Apoptosis-inducing factor mitochondrial-like isoform X1 (ROHU_018357), Labeo rohita

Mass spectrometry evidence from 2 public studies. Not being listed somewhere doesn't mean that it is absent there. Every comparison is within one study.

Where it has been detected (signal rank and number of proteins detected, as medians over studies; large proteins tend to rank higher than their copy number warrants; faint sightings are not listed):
* kidney; no. 100 of 820 (1 study)
* intestine; no. 220 of 2000 (1 study)
* kidney (Labeo rohita with Edwardsiella tarda); no. 240 of 660 (1 study)